Protein composition of wild-type mouse ear dermis [1-245 of 1964]

Ears from adult wild-type mice were split along the cartilage, and the dermis was peeled from the epidermis after an overnight cold trypsin incubation, then powdered and lysed. These animals were the untreated reference for a study of how the dermal extracellular matrix in different skin regions affects whether Hedgehog-pathway oncogene (SmoM2) expression in the epidermis gives rise to basal cell carcinoma.

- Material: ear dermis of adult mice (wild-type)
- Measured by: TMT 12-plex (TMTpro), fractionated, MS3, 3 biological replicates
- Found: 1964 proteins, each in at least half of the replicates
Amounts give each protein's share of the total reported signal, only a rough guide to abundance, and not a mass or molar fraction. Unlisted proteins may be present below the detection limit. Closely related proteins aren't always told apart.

- Col6a3 (Collagen alpha-3(VI) chain) [E9PWQ3] — 3.2%
- Col1a1 (Collagen alpha-1(I) chain) [P11087] — 3.1%
- Krt2 (Keratin, type II cytoskeletal 2 epidermal) [Q3TTY5] — 3.1%
- Col3a1 (Collagen alpha-1(III) chain) [P08121] — 2%
- Fbn1 (Fibrillin-1) [Q61554] — 1.8%
- H3c2/H3c1/H3-3a/… (Histone H3.2) [P84228] — 1.4%
- Krt10 (Keratin, type I cytoskeletal 10) [P02535] — 1.2%
- Krt14 (Keratin, type I cytoskeletal 14) [Q61781] — 1.2%
- Actb/Actg1 (Actin, cytoplasmic 1) [P60710] — 1.2%
- Col6a1 (Collagen alpha-1(VI) chain) [Q04857] — 1.2%
- Anxa2 (Annexin A2) [P07356] — 1.2%
- Krt5 (Keratin, type II cytoskeletal 5) [Q922U2] — 1.1%
- Col1a2 (Collagen alpha-2(I) chain) [Q01149] — 1%
- H4c1 (Histone H4) [P62806] — 0.98%
- Hbb-b2 (Hemoglobin subunit beta-2) [P02089] — 0.97%
- Alb (Albumin) [P07724] — 0.93%
- H2bc4/H2bc18/H2bc9/… (Histone H2B type 1-C/E/G) [Q6ZWY9] — 0.92%
- Hba (Hemoglobin subunit alpha) [P01942] — 0.85%
- Dcn (Decorin) [P28654] — 0.83%
- Vim (Vimentin) [P20152] — 0.79%
- Mpz (Myelin protein P0) [P27573] — 0.75%
- Eef1a1 (Elongation factor 1-alpha 1) [P10126] — 0.71%
- Col6a2 (Collagen alpha-2(VI) chain) [Q02788] — 0.69%
- Lmna (Prelamin-A/C) [P48678] — 0.69%
- Sod1 (Superoxide dismutase [Cu-Zn]) [P08228] — 0.67%
- Hspa8 (Heat shock cognate 71 kDa protein) [P63017] — 0.66%
- Aldoa (Fructose-bisphosphate aldolase A) [P05064] — 0.63%
- Eno1 (Alpha-enolase) [P17182] — 0.56%
- Prelp (Prolargin) [Q9JK53] — 0.56%
- Pkm (Pyruvate kinase PKM) [P52480] — 0.52%
- Hspg2 (Basement membrane-specific heparan sulfate proteoglycan core protein) [Q05793] — 0.5%
- Mdh2 (Malate dehydrogenase, mitochondrial) [P08249] — 0.49%
- H1-4 (Histone H1.4) [P43274] — 0.48%
- Serpinb6 (Serpin B6) [Q60854] — 0.45%
- Lum (Lumican) [P51885] — 0.44%
- Cpa3 (Mast cell carboxypeptidase A) [P15089] — 0.43%
- Actn4 (Alpha-actinin-4) [P57780] — 0.43%
- Tkt (Transketolase) [P40142] — 0.41%
- Gapdh (Glyceraldehyde-3-phosphate dehydrogenase) [P16858] — 0.41%
- Tf (Serotransferrin) [Q921I1] — 0.39%
- Myh9 (Myosin-9) [Q8VDD5] — 0.38%
- Plec (Plectin) [Q9QXS1] — 0.38%
- Calr (Calreticulin) [P14211] — 0.37%
- Cma1 (Chymase) [P21844] — 0.37%
- Fabp4 (Fatty acid-binding protein, adipocyte) [P04117] — 0.37%
- Eno3 (Beta-enolase) [P21550] — 0.37%
- Prdx1 (Peroxiredoxin-1) [P35700] — 0.33%
- Hapln1 (Hyaluronan and proteoglycan link protein 1) [Q9QUP5] — 0.32%
- Dsp (Desmoplakin) [E9Q557] — 0.31%
- Vdac2 (Non-selective voltage-gated ion channel VDAC2) [Q60930] — 0.3%
- Fbn2 (Fibrillin-2) [Q61555] — 0.29%
- Myl11 (Myosin regulatory light chain 11) [P97457] — 0.29%
- Hsp90ab1 (Heat shock protein HSP 90-beta) [P11499] — 0.28%
- Fasn (Fatty acid synthase) [P19096] — 0.28%
- Ywhaz (14-3-3 protein zeta/delta) [P63101] — 0.28%
- Atp1a1 (Sodium/potassium-transporting ATPase subunit alpha-1) [Q8VDN2] — 0.28%
- Anxa5 (Annexin A5) [P48036] — 0.28%
- Got2 (Aspartate aminotransferase, mitochondrial) [P05202] — 0.27%
- Aspn (Asporin) [Q99MQ4] — 0.27%
- Krt77 (Keratin, type II cytoskeletal 1b) [Q6IFZ6] — 0.27%
- Ppia (Peptidyl-prolyl cis-trans isomerase A) [P17742] — 0.26%
- S100a4 (Protein S100-A4) [P07091] — 0.26%
- Krt1 (Keratin, type II cytoskeletal 1) [P04104] — 0.25%
- Slc25a4 (ADP/ATP translocase 1) [P48962] — 0.25%
- Anxa6 (Annexin A6) [P14824] — 0.24%
- F13a1 (Coagulation factor XIII A chain) [Q8BH61] — 0.24%
- Tgfbi (Transforming growth factor-beta-induced protein ig-h3) [P82198] — 0.24%
- Aco2 (Aconitate hydratase, mitochondrial) [Q99KI0] — 0.23%
- Gnb2/Gnb4 (Guanine nucleotide-binding protein G(I)/G(S)/G(T) subunit beta-2) [P62880] — 0.23%
- Mdh1 (Malate dehydrogenase, cytoplasmic) [P14152] — 0.23%
- Atp5f1a (ATP synthase F(1) complex subunit alpha, mitochondrial) [Q03265] — 0.23%
- Atp5f1b (ATP synthase F(1) complex catalytic subunit beta, mitochondrial) [P56480] — 0.23%
- P4hb (Protein disulfide-isomerase) [P09103] — 0.23%
- Dpysl2 (Dihydropyrimidinase-related protein 2) [O08553] — 0.23%
- Postn (Periostin) [Q62009] — 0.22%
- Nme1 (Nucleoside diphosphate kinase A) [P15532] — 0.22%
- Eef2 (Elongation factor 2) [P58252] — 0.22%
- H1-5 (Histone H1.5) [P43276] — 0.22%
- Aldh3a1 (Aldehyde dehydrogenase, dimeric NADP-preferring) [P47739] — 0.22%
- Ckm (Creatine kinase M-type) [P07310] — 0.21%
- Lgals1 (Galectin-1) [P16045] — 0.21%
- Dpt (Dermatopontin) [Q9QZZ6] — 0.21%
- Flna (Filamin-A) [Q8BTM8] — 0.21%
- Hal (Histidine ammonia-lyase) [P35492] — 0.2%
- Rps3a (Small ribosomal subunit protein eS1) [P97351] — 0.2%
- Cyb5r3 (NADH-cytochrome b5 reductase 3) [Q9DCN2] — 0.2%
- Gsn (Gelsolin) [P13020] — 0.2%
- H1-3 (Histone H1.3) [P43277] — 0.2%
- Sptan1 (Spectrin alpha chain, non-erythrocytic 1) [P16546] — 0.2%
- Ywhae (14-3-3 protein epsilon) [P62259] — 0.2%
- Ogn (Mimecan) [Q62000] — 0.2%
- Nid2 (Nidogen-2) [O88322] — 0.19%
- Chad (Chondroadherin) [O55226] — 0.19%
- Tpi1 (Triosephosphate isomerase) [P17751] — 0.19%
- Actn2 (Alpha-actinin-2) [Q9JI91] — 0.19%
- Sfn (14-3-3 protein sigma) [O70456] — 0.18%
- H2ac11/H2ac4/Hist1h2an/… (Histone H2A type 1-G) [C0HKE5] — 0.18%
- Slc25a5 (ADP/ATP translocase 2) [P51881] — 0.18%
- Fth1 (Ferritin heavy chain) [P09528] — 0.18%
- Ahnak (AHNAK nucleoprotein) [E9Q616] — 0.18%
- Cltc (Clathrin heavy chain 1) [Q68FD5] — 0.18%
- Glud1 (Glutamate dehydrogenase 1, mitochondrial) [P26443] — 0.17%
- Fhl1 (Four and a half LIM domains protein 1) [P97447] — 0.17%
- Anxa1 (Annexin A1) [P10107] — 0.17%
- Cfl1 (Cofilin-1) [P18760] — 0.17%
- Pdia3 (Protein disulfide-isomerase A3) [P27773] — 0.17%
- Cbr2 (Carbonyl reductase [NADPH] 2) [P08074] — 0.17%
- Tln1 (Talin-1) [P26039] — 0.17%
- Gbp6 (Guanylate-binding protein 6) [A0A0G2JDV3] — 0.16%
- Rpl35a (Large ribosomal subunit protein eL33) [O55142] — 0.16%
- Pygb (Glycogen phosphorylase, brain form) [Q8CI94] — 0.16%
- Dync1h1 (Cytoplasmic dynein 1 heavy chain 1) [Q9JHU4] — 0.16%
- Aldh2 (Aldehyde dehydrogenase, mitochondrial) [P47738] — 0.16%
- Uqcrc2 (Cytochrome b-c1 complex subunit 2, mitochondrial) [Q9DB77] — 0.16%
- Pfn1 (Profilin-1) [P62962] — 0.16%
- Serpina3k (Serine protease inhibitor A3K) [P07759] — 0.16%
- H1-0 (Histone H1.0) [P10922] — 0.16%
- Krt6a/Krt6b (Keratin, type II cytoskeletal 6A) [P50446] — 0.15%
- Prdx5 (Peroxiredoxin-5, mitochondrial) [P99029] — 0.15%
- Ldha (L-lactate dehydrogenase A chain) [P06151] — 0.15%
- Rps4x (Small ribosomal subunit protein eS4) [P62702] — 0.15%
- Tuba1c/Tuba1a/Tuba3a (Tubulin alpha-1C chain) [P68373] — 0.15%
- Hspa5 (Endoplasmic reticulum chaperone BiP) [P20029] — 0.15%
- Hadhb (Trifunctional enzyme subunit beta, mitochondrial) [Q99JY0] — 0.15%
- Lama2 (Laminin subunit alpha-2) [Q60675] — 0.15%
- Rps27a/Uba52/Ubb/… (Ubiquitin-ribosomal protein eS31 fusion protein) [P62983] — 0.15%
- Acta1 (Actin, alpha skeletal muscle) [P68134] — 0.15%
- Pebp1 (Phosphatidylethanolamine-binding protein 1) [P70296] — 0.15%
- Gpi (Glucose-6-phosphate isomerase) [P06745] — 0.14%
- Tnc (Tenascin) [Q80YX1] — 0.14%
- Hsp90b1 (Endoplasmin) [P08113] — 0.14%
- Anxa8 (Annexin A8) [O35640] — 0.14%
- Flnb (Filamin-B) [Q80X90] — 0.14%
- Ftl1 (Ferritin light chain 1) [P29391] — 0.14%
- Meltf (Melanotransferrin) [Q9R0R1] — 0.14%
- Sptbn1 (Spectrin beta chain, non-erythrocytic 1) [Q62261] — 0.13%
- Bgn (Biglycan) [P28653] — 0.13%
- Arhgdia (Rho GDP-dissociation inhibitor 1) [Q99PT1] — 0.13%
- Vcl (Vinculin) [Q64727] — 0.13%
- Mcpt4 (Mast cell protease 4) [P21812] — 0.13%
- Atp5f1c (ATP synthase F(1) complex subunit gamma, mitochondrial) [Q91VR2] — 0.13%
- Wdr1 (WD repeat-containing protein 1) [O88342] — 0.13%
- Mrc1 (Macrophage mannose receptor 1) [Q61830] — 0.13%
- Lrp1 (Prolow-density lipoprotein receptor-related protein 1) [Q91ZX7] — 0.13%
- Cdc42 (Cell division control protein 42 homolog) [P60766] — 0.13%
- Anpep (Aminopeptidase N) [P97449] — 0.12%
- Fabp5 (Fatty acid-binding protein 5) [Q05816] — 0.12%
- Msn (Moesin) [P26041] — 0.12%
- Tmem43 (Transmembrane protein 43) [Q9DBS1] — 0.12%
- Rps19 (Small ribosomal subunit protein eS19) [Q9CZX8] — 0.12%
- Iqgap1 (Ras GTPase-activating-like protein IQGAP1) [Q9JKF1] — 0.12%
- Txn (Thioredoxin) [P10639] — 0.12%
- Col12a1 (Collagen alpha-1(XII) chain) [Q60847] — 0.12%
- Krt15 (Keratin, type I cytoskeletal 15) [Q61414] — 0.12%
- Myh11 (Myosin-11) [O08638] — 0.12%
- Serpinb1a (Leukocyte elastase inhibitor A) [Q9D154] — 0.12%
- Uba1 (Ubiquitin-like modifier-activating enzyme 1) [Q02053] — 0.12%
- Selenbp1/Selenbp2 (Methanethiol oxidase) [P17563] — 0.12%
- Hsd17b4 (Peroxisomal multifunctional enzyme type 2) [P51660] — 0.12%
- Ehd2 (EH domain-containing protein 2) [Q8BH64] — 0.12%
- Sod2 (Superoxide dismutase [Mn], mitochondrial) [P09671] — 0.12%
- Acaa2 (3-ketoacyl-CoA thiolase, mitochondrial) [Q8BWT1] — 0.12%
- Fn1 (Fibronectin) [P11276] — 0.12%
- Sbsn (Suprabasin) [Q8CIT9] — 0.11%
- Acadl (Long-chain specific acyl-CoA dehydrogenase, mitochondrial) [P51174] — 0.11%
- Col4a2 (Collagen alpha-2(IV) chain) [P08122] — 0.11%
- Col5a1 (Collagen alpha-1(V) chain) [O88207] — 0.11%
- Cs (Citrate synthase, mitochondrial) [Q9CZU6] — 0.11%
- Rps11 (Small ribosomal subunit protein uS17) [P62281] — 0.11%
- Nid1 (Nidogen-1) [P10493] — 0.11%
- Mfge8 (Lactadherin) [P21956] — 0.11%
- Hspd1 (60 kDa heat shock protein, mitochondrial) [P63038] — 0.11%
- Sri (Sorcin) [Q6P069] — 0.11%
- Rpl6 (Large ribosomal subunit protein eL6) [P47911] — 0.1%
- Serpinb3b (Serpin B10) [Q9D1Q5] — 0.1%
- Tpm4 (Tropomyosin alpha-4 chain) [Q6IRU2] — 0.1%
- Tpm1 (Tropomyosin alpha-1 chain) [P58771] — 0.1%
- Ca3 (Carbonic anhydrase 3) [P16015] — 0.1%
- Crbn (Protein cereblon) [Q8C7D2] — 0.1%
- Pzp (Pregnancy zone protein) [Q61838] — 0.1%
- Serpinh1 (Serpin H1) [P19324] — 0.1%
- Cct6a (T-complex protein 1 subunit zeta) [P80317] — 0.099%
- Taldo1 (Transaldolase) [Q93092] — 0.098%
- Rps3 (Small ribosomal subunit protein uS3) [P62908] — 0.098%
- Rap1b (Ras-related protein Rap-1b) [Q99JI6] — 0.098%
- Ppib (Peptidyl-prolyl cis-trans isomerase B) [P24369] — 0.097%
- Serpinb5 (Serpin B5) [P70124] — 0.097%
- Rps17 (Small ribosomal subunit protein eS17) [P63276] — 0.097%
- Epx (Eosinophil peroxidase) [P49290] — 0.096%
- Sucla2 (Succinate--CoA ligase [ADP-forming] subunit beta, mitochondrial) [Q9Z2I9] — 0.095%
- Rab1a (Ras-related protein Rab-1A) [P62821] — 0.095%
- Gstm1 (Glutathione S-transferase Mu 1) [P10649] — 0.094%
- Ctsd (Cathepsin D) [P18242] — 0.094%
- Col4a1 (Collagen alpha-1(IV) chain) [P02463] — 0.094%
- Dynll1 (Dynein light chain 1, cytoplasmic) [P63168] — 0.093%
- Rplp0 (Large ribosomal subunit protein uL10) [P14869] — 0.092%
- Scp2 (Sterol carrier protein 2) [P32020] — 0.092%
- Myl1 (Myosin light chain 1/3, skeletal muscle isoform) [P05977] — 0.091%
- Hk1 (Hexokinase-1) [P17710] — 0.091%
- Dld (Dihydrolipoyl dehydrogenase, mitochondrial) [O08749] — 0.091%
- Acan (Aggrecan core protein) [Q61282] — 0.09%
- Ggct (Gamma-glutamylcyclotransferase) [Q9D7X8] — 0.09%
- Rab7a (Ras-related protein Rab-7a) [P51150] — 0.09%
- Ncl (Nucleolin) [P09405] — 0.089%
- Atp5pb (ATP synthase peripheral stalk subunit b, mitochondrial) [Q9CQQ7] — 0.089%
- Myh4 (Myosin-4) [Q5SX39] — 0.089%
- Cox4i1 (Cytochrome c oxidase subunit 4 isoform 1, mitochondrial) [P19783] — 0.088%
- Myof (Myoferlin) [Q69ZN7] — 0.088%
- Golm1 (Golgi membrane protein 1) [Q91XA2] — 0.088%
- Ahcy (Adenosylhomocysteinase) [P50247] — 0.088%
- Col6a5 (Collagen alpha-5(VI) chain) [A6H584] — 0.088%
- Pepd (Xaa-Pro dipeptidase) [Q11136] — 0.087%
- Rps9 (Small ribosomal subunit protein uS4) [Q6ZWN5] — 0.087%
- Aoc3 (Amine oxidase [copper-containing] 3) [O70423] — 0.086%
- Hp1bp3 (Heterochromatin protein 1-binding protein 3) [Q3TEA8] — 0.086%
- Pgk1 (Phosphoglycerate kinase 1) [P09411] — 0.085%
- Tpsb2 (Tryptase beta-2) [P21845] — 0.085%
- Rab11b/Rab11a (Ras-related protein Rab-11B) [P46638] — 0.084%
- Hnrnpu (Heterogeneous nuclear ribonucleoprotein U) [Q8VEK3] — 0.084%
- Hadha (Trifunctional enzyme subunit alpha, mitochondrial) [Q8BMS1] — 0.083%
- Ap2a2 (AP-2 complex subunit alpha-2) [P17427] — 0.083%
- Lgals7 (Galectin-7) [O54974] — 0.083%
- Efemp1 (EGF-containing fibulin-like extracellular matrix protein 1) [Q8BPB5] — 0.081%
- Fh (Fumarate hydratase, mitochondrial) [P97807] — 0.081%
- Sdha (Succinate dehydrogenase [ubiquinone] flavoprotein subunit, mitochondrial) [Q8K2B3] — 0.081%
- Lcp1 (Plastin-2) [Q61233] — 0.081%
- Krt24 (Keratin, type I cytoskeletal 24) [A1L317] — 0.081%
- Hnrnpk (Heterogeneous nuclear ribonucleoprotein K) [P61979] — 0.081%
- Ndufs1 (NADH-ubiquinone oxidoreductase 75 kDa subunit, mitochondrial) [Q91VD9] — 0.08%
- Dpep1 (Dipeptidase 1) [P31428] — 0.08%
- Cavin1 (Caveolae-associated protein 1) [O54724] — 0.08%
- Krt87 (Keratin, type II cuticular 87) [Q6IMF0] — 0.08%
- Capn2 (Calpain-2 catalytic subunit) [O08529] — 0.08%
- Rps16 (Small ribosomal subunit protein uS9) [P14131] — 0.08%
- Krt71 (Keratin, type II cytoskeletal 71) [Q9R0H5] — 0.08%
- Lamc1 (Laminin subunit gamma-1) [P02468] — 0.079%
- Ide (Insulin-degrading enzyme) [Q9JHR7] — 0.079%
- Etfb (Electron transfer flavoprotein subunit beta) [Q9DCW4] — 0.079%
- Sorl1 (Sortilin-related receptor) [O88307] — 0.079%
- Sfpq (Splicing factor, proline- and glutamine-rich) [Q8VIJ6] — 0.078%
- Acly (ATP-citrate synthase) [Q91V92] — 0.078%
- Mgl2 (Macrophage galactose N-acetyl-galactosamine specific lectin 2) [A9XX86] — 0.078%
- Xdh (Xanthine dehydrogenase/oxidase) [Q00519] — 0.078%
- Tubb4b/Tubb4a (Tubulin beta-4B chain) [P68372] — 0.078%
- Jup (Junction plakoglobin) [Q02257] — 0.077%

Fibrillar and beaded-filament collagens (types VI, I and III) and fibrillin-1 lead the list, as expected for dermal matrix. The preparation is not pure dermis. The skeletal muscle enzyme beta-enolase comes from the thin auricular muscles. Epidermal keratins Krt2, Krt10, Krt14 and Krt5 point to residual epidermis, with Krt2 as abundant as type I collagen. Hemoglobin and albumin reflect blood, and myelin protein P0 reflects peripheral nerve.